4CLL1 4-coumarate--CoA ligase-like 1 in Oryza sativa

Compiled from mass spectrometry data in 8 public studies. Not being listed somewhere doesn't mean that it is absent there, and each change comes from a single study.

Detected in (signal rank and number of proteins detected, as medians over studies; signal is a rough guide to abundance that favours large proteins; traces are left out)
  leaf (Oryza sativa with Magnaporthe oryzae) — rank 450 of 2300 (1 study)
  seedling — rank 1300 of 4200 (1 study)
  anther — rank 980 of 1700 (1 study)
  leaf — rank 1900 of 6200 (5 studies, 720 to 2300)
  shoot — rank 2600 of 4300 (1 study)
  shoot (Oryza sativa with Rhizoctonia solani) — rank 2600 of 4300 (1 study)

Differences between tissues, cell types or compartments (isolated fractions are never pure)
  Oryza sativa | seed vs leaf | 4× lower (n=3)